== NDST2, Bifunctional heparan sulfate N-deacetylase/N-sulfotransferase 2, Homo sapiens [P52849] ==

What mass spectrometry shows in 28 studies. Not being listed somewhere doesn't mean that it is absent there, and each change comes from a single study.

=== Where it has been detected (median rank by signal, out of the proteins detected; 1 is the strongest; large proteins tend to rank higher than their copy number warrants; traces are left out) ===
  vertebra; #1500 of 5700 (1 study)
  vertebra bone marrow; #1900 of 5400 (1 study)
  pelvis; #1900 of 5400 (1 study)
  adipose tissue mast cells; #1600 of 3000 (1 study)
  skull; #2100 of 5100 (1 study)
  skin mast cells; #1600 of 2900 (1 study)
  pelvis bone marrow; #2300 of 5500 (1 study)
  skin-derived mast cells; #2400 of 4100 (1 study)
  2-cell embryo; #3100 of 6100 (1 study)
  MDA-MB-231 cells; #4300 of 9400 (1 study)
  liver; #3700 of 6300 (2 studies, 2800 to 4600)
  NCI-H660 cells; #5400 of 9500 (1 study)
  PC-3 cells; #5100 of 8300 (2 studies, 4700 to 5600)
  D283 Med cells; #5500 of 9600 (1 study)
  CD4+ T cells; #5000 of 7700 (1 study)
  iPSC-derived macrophages; #5500 of 9100 (1 study)
  PANC-1 cells; #5400 of 8400 (1 study)
  lentoid bodies; #6000 of 8700 (1 study)

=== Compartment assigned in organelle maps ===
  golgi apparatus; liver, SGBS adipocytes

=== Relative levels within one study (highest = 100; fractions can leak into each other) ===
  MOLT-13 cells 100, MOLT-14 cells 85, CCRF-SB cells 84, COG-LL-317 cells 81, down to NALM-6 cells 26
  fractions of MDA-MB-231 cells: large extracellular vesicles 100, motile vesicles 35, small extracellular vesicles 18, blebbisomes 12

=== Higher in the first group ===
  human ASC/TERT1 adipose-derived mesenchymal stem cells carrying an empty vector | osteogenic induction for 14 days vs growth medium (day 0), mock control cells | 2.2x (n=3)
  H9 human embryonic stem cells differentiating into induced neurons by NGN2 induction | day 4 vs day 0 of neuronal differentiation | 1.4x (n=2)
  H9 human embryonic stem cells differentiating into induced neurons by NGN2 induction | day 6 vs day 0 of neuronal differentiation | 1.4x (n=2)
  H9 human embryonic stem cells differentiating into induced neurons by NGN2 induction | day 10 vs day 0 of neuronal differentiation | 1.4x (n=2)
  human KOLF2.1J iPSCs differentiated into neurons in culture | day 7 of neuronal differentiation vs undifferentiated iPSCs | 4.3x (n=5)
  human KOLF2.1J iPSCs differentiated into neurons in culture | day 10 of neuronal differentiation vs undifferentiated iPSCs | 3.8x (n=5)
  human KOLF2.1J iPSCs differentiated into neurons in culture | day 14 of neuronal differentiation vs undifferentiated iPSCs | 5.6x (n=5)
  human KOLF2.1J iPSCs differentiated into neurons in culture | day 21 of neuronal differentiation vs undifferentiated iPSCs | 9.5x (n=5)
  human KOLF2.1J iPSCs differentiated into neurons in culture | day 28 of neuronal differentiation vs undifferentiated iPSCs | 9x (n=5)
  human Ff-I01 iPSCs differentiated into hepatocyte-like cells in 2D culture | day 9 of differentiation vs day 0 iPSCs | 2.7x (n=3)
  human Ff-I01 iPSCs differentiated into hepatocyte-like cells in 2D culture | day 13 of differentiation vs day 0 iPSCs | 3.2x (n=3)
  human Ff-I01 iPSCs differentiated into hepatocyte-like cells in 2D culture | day 17 of differentiation vs day 0 iPSCs | 6.2x (n=2)
  human Ff-I01 iPSCs differentiated into hepatocyte-like cells in 2D culture | day 21 of differentiation vs day 0 iPSCs | 4.7x (n=3)
  human NCI-H1944 lung adenocarcinoma cells | IFN-γ (48 h) vs no IFN-γ, both with PTP4A1 siRNA | 1.3x (n=3)
  human PC3 prostate cancer cells vs human RWPE-1 benign prostate epithelial cells | PC3 prostate cancer cells vs benign RWPE-1 cells, both in MEM | quantified only in PC3 (n=3)

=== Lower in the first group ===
  extracellular vesicles isolated from human amniotic fluid | term vs second trimester gestation | 3.6x (n=6)
  human HEK293 wild-type cells | hypoxia (1% O2, 1 week) vs normoxia (21% O2) | 1.9x (n=3)
  human JMSU1 bladder cancer cells | erdafitinib-resistant vs parental | 1.8x (n=3)

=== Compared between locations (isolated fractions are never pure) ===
  Homo sapiens A549 cells | late vs early endosomes, infected without amphotericin B | 2.8x lower (n=3)
  extracellular vesicles from human MDA-MB-231 breast cancer cells | MoVes vs small EVs | 2.1x higher (n=3)